## Drosophila melanogaster Dmel\CG7071 – RE40914p

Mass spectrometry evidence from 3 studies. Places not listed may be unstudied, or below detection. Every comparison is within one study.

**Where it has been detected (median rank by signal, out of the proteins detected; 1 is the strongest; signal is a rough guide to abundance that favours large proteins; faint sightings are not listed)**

- prepupa — #1900 of 6900 (1 study)
- testis — #2700 of 5700 (1 study)
- larva — #2700 of 5100 (2 studies, 2000 to 3300)